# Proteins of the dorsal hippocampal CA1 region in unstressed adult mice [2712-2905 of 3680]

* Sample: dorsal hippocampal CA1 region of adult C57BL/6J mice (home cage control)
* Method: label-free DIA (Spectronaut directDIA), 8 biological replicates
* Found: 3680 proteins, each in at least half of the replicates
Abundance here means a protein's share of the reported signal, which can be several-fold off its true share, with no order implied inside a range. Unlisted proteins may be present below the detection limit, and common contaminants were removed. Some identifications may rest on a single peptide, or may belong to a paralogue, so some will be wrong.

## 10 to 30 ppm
gene	name
Abcb8	Mitochondrial potassium channel ATP-binding subunit
Abhd10	Palmitoyl-protein thioesterase ABHD10, mitochondrial
Abhd11	sn-1-specific diacylglycerol lipase ABHD11
Abhd17b	Alpha/beta hydrolase domain-containing protein 17B
Acaca	Acetyl-CoA carboxylase 1
Acot1	Acyl-coenzyme A thioesterase 1
Acsl4	Long-chain-fatty-acid--CoA ligase 4
Acss1	Acetyl-coenzyme A synthetase 2-like, mitochondrial
Actl6b	Actin-like protein 6B
Acy1	Aminoacylase-1
Acyp2	Acylphosphatase-2
Adgrb1	Adhesion G protein-coupled receptor B1
Adgrb3	Adhesion G protein-coupled receptor B3
Adpgk	ADP-dependent glucokinase
Akt1	RAC-alpha serine/threonine-protein kinase
Amer2	APC membrane recruitment protein 2
Aplp2	Amyloid beta precursor like protein 2
Arhgap21	Rho GTPase-activating protein 21
Arhgap5	Rho GTPase-activating protein 5
Armc1	Armadillo repeat-containing protein 1
Armc6	Armadillo repeat-containing protein 6
Atg5	Autophagy protein 5
Atp13a1	Endoplasmic reticulum transmembrane helix translocase
Atp6ap1	V-type proton ATPase subunit S1
Atrn	Attractin
Birc6	Dual E2 ubiquitin-conjugating enzyme/E3 ubiquitin-protein ligase BIRC6
C1qtnf4	Complement C1q tumor necrosis factor-related protein 4
Cacna1b	Voltage-dependent N-type calcium channel subunit alpha-1B
Cacna2d2	Voltage-dependent calcium channel subunit alpha-2/delta-2
Camsap2	Calmodulin-regulated spectrin-associated protein 2
Cbarp	Voltage-dependent calcium channel beta subunit-associated regulatory protein
Ccar1	Cell division cycle and apoptosis regulator protein 1
Ccdc47	PAT complex subunit CCDC47
Cdv3	Protein CDV3
Chm	Rab proteins geranylgeranyltransferase component A 1
Cirbp	Cold-inducible RNA-binding protein
Cit	Citron Rho-interacting kinase
Clpb	Mitochondrial disaggregase
Cnnm2	Metal transporter CNNM2
Cnr1	Cannabinoid receptor 1
Csnk1e	Casein kinase I isoform epsilon
Cul4a	Cullin-4A
Cyp51a1	Lanosterol 14-alpha demethylase
Dcun1d2	DCN1-like protein 2
Ddhd2	Triacylglycerol hydrolase DDHD2
Ddx42	ATP-dependent RNA helicase DDX42
Dguok	Deoxyguanosine kinase, mitochondrial
Dhrs7b	Dehydrogenase/reductase SDR family member 7B
Dhx30	ATP-dependent RNA helicase DHX30
Dnal1	Dynein axonemal light chain 1
Dner	Delta and Notch-like epidermal growth factor-related receptor
Dock3	Dedicator of cytokinesis protein 3
Dsp	Desmoplakin
Ecpas	Proteasome adapter and scaffold protein ECM29
Eif2b5	Translation initiation factor eIF2B subunit epsilon
Ephb2	Ephrin type-B receptor 2
Erh	Enhancer of rudimentary homolog
Fabp7	Fatty acid-binding protein, brain
Fam171b	Protein FAM171B
Fam234b	Protein FAM234B
Fbxo7	F-box only protein 7
Fdps	Farnesyl pyrophosphate synthase
Fdxr	NADPH:adrenodoxin oxidoreductase, mitochondrial
Fgf12	Fibroblast growth factor 12
Fgg	Fibrinogen gamma chain
Fmnl2	Formin-like protein 2
Gatm	Glycine amidinotransferase, mitochondrial
Gba2	Non-lysosomal glucosylceramidase
Gfus	GDP-L-fucose synthase
Gid8	Glucose-induced degradation protein 8 homolog
Glb1	Beta-galactosidase
Golga7	Golgin subfamily A member 7
Hace1	E3 ubiquitin-protein ligase HACE1
Hdac6	Protein deacetylase HDAC6
Hip1	Huntingtin-interacting protein 1
Hsdl2	Hydroxysteroid dehydrogenase-like protein 2
Hspa13	Heat shock 70 kDa protein 13
Iah1	Isoamyl acetate-hydrolyzing esterase 1 homolog
Igsf21	Immunoglobulin superfamily member 21
Inpp5f	Phosphatidylinositide phosphatase SAC2
Kcnb1	Potassium voltage-gated channel subfamily B member 1
Kcnj3	G protein-activated inward rectifier potassium channel 1
Kit	Mast/stem cell growth factor receptor Kit
Ktn1	Kinectin
Kyat1	Kynurenine--oxoglutarate transaminase 1
Lamtor3	Ragulator complex protein LAMTOR3
Lgmn	Legumain
Lpcat1	Lysophosphatidylcholine acyltransferase 1
Lsm2	U6 snRNA-associated Sm-like protein LSm2
Lysmd2	LysM and putative peptidoglycan-binding domain-containing protein 2
Macroh2a2	Core histone macro-H2A.2
Map2k7	Dual specificity mitogen-activated protein kinase kinase 7
Marchf5	E3 ubiquitin-protein ligase MARCHF5
Mast3	Microtubule-associated serine/threonine-protein kinase 3
Matk	Megakaryocyte-associated tyrosine-protein kinase
Mesd	LRP chaperone MESD
Metap2	Methionine aminopeptidase 2
Mlst8	Target of rapamycin complex subunit LST8
Mri1	Methylthioribose-1-phosphate isomerase
Mrpl18	Large ribosomal subunit protein uL18m
Mrpl23	Large ribosomal subunit protein uL23m
Mrps17	Small ribosomal subunit protein uS17m
Mrps2	Small ribosomal subunit protein uS2m
Mrps22	Small ribosomal subunit protein mS22
Mrps7	Small ribosomal subunit protein uS7m
Nop58	Nucleolar protein 58
Ntmt1	N-terminal Xaa-Pro-Lys N-methyltransferase 1
Nudcd2	NudC domain-containing protein 2
Nup54	Nuclear pore complex protein Nup54
Osbpl8	Oxysterol-binding protein-related protein 8
Pbdc1	Protein PBDC1
Pcbp3	Poly(rC)-binding protein 3
Pcsk2	Neuroendocrine convertase 2
Pgs1	CDP-diacylglycerol--glycerol-3-phosphate 3-phosphatidyltransferase, mitochondrial
Phaf1	Phagosome assembly factor 1
Phkb	Phosphorylase b kinase regulatory subunit beta
Phospho1	Phosphoethanolamine/phosphocholine phosphatase
Pigk	GPI-anchor transamidase
Pik3r2	Phosphatidylinositol 3-kinase regulatory subunit beta
Pip4p1	Type 1 phosphatidylinositol 4,5-bisphosphate 4-phosphatase
Plpp6	Polyisoprenoid diphosphate/phosphate phosphohydrolase PLPP6
Pls1	Plastin-1
Ppp1r11	E3 ubiquitin-protein ligase PPP1R11
Ppp1r14a	Protein phosphatase 1 regulatory subunit 14A
Ppp1r1a	Protein phosphatase 1 regulatory subunit 1A
Ppp2r2c	Serine/threonine-protein phosphatase 2A 55 kDa regulatory subunit B gamma isoform
Ppp2r2d	Serine/threonine-protein phosphatase 2A 55 kDa regulatory subunit B delta isoform
Prex1	Phosphatidylinositol 3,4,5-trisphosphate-dependent Rac exchanger 1 protein
Prx	Periaxin
Ptn	Pleiotrophin
Ptp4a2	Protein tyrosine phosphatase type IVA 2
Ptpra	Receptor-type tyrosine-protein phosphatase alpha
Ptprg	Receptor-type tyrosine-protein phosphatase gamma
Rab2b	Ras-related protein Rab-2B
Rab31	Ras-related protein Rab-31
Ralgapb	Ral GTPase-activating protein subunit beta
Rap2c	Ras-related protein Rap-2c
Rbbp4	Histone-binding protein RBBP4
Rbp1	Retinol-binding protein 1
Rdh11	Retinol dehydrogenase 11
Rell2	RELT-like protein 2
Retreg2	Reticulophagy regulator 2
Rlbp1	Retinaldehyde-binding protein 1
RO60	RNA-binding protein Ro60
Robo2	Roundabout homolog 2
Rp2	Protein XRP2
Rpl22l1	Ribosomal protein eL22-like 1
Rtn4rl2	Reticulon-4 receptor-like 2
Scarb2	Lysosome membrane protein 2
Scrg1	Scrapie-responsive protein 1
Seh1l	Nucleoporin SEH1
Sephs1	Selenide, water dikinase 1
Serinc5	Serine incorporator 5
Serpine2	Glia-derived nexin
Sf3a1	Splicing factor 3A subunit 1
Shmt2	Serine hydroxymethyltransferase, mitochondrial
Sipa1l3	Signal-induced proliferation-associated 1-like protein 3
Sirt5	NAD-dependent protein deacylase sirtuin-5, mitochondrial
Slc12a9	Solute carrier family 12 member 9
Slc2a13	Proton myo-inositol cotransporter
Slc30a9	Proton-coupled zinc antiporter SLC30A9, mitochondrial
Slc4a8	Electroneutral sodium bicarbonate exchanger 1
Slirp	SRA stem-loop-interacting RNA-binding protein, mitochondrial
Snf8	Vacuolar-sorting protein SNF8
Spag9	C-Jun-amino-terminal kinase-interacting protein 4
Sqstm1	Sequestosome-1
Srp14	Signal recognition particle 14 kDa protein
Syne1	Nesprin-1
Synrg	Synergin gamma
Tanc2	Protein TANC2
Taok1	Serine/threonine-protein kinase TAO1
Taok2	Serine/threonine-protein kinase TAO2
Tbc1d13	TBC1 domain family member 13
Tbc1d17	TBC1 domain family member 17
Tbca	Tubulin-specific chaperone A
Tenm2	Teneurin-2
Tmx3	Protein disulfide-isomerase TMX3
Tnpo3	Transportin-3
Tomm20	Mitochondrial import receptor subunit TOM20 homolog
Tpm4	Tropomyosin alpha-4 chain
Trp53i11	Tumor protein p53-inducible protein 11
Tsc1	Hamartin
Tstd3	Thiosulfate sulfurtransferase/rhodanese-like domain-containing protein 3
Ube2v1	Ubiquitin-conjugating enzyme E2 variant 1
Usp19	Ubiquitin carboxyl-terminal hydrolase 19
Usp47	Ubiquitin carboxyl-terminal hydrolase 47
Vps11	Vacuolar protein sorting-associated protein 11 homolog
Vps36	Vacuolar protein-sorting-associated protein 36
Vps37c	Vacuolar protein sorting-associated protein 37C
Wdr26	WD repeat-containing protein 26
Xpnpep3	Xaa-Pro aminopeptidase 3
Yif1b	Protein YIF1B
Zer1	Protein zer-1 homolog
Zyx	Zyxin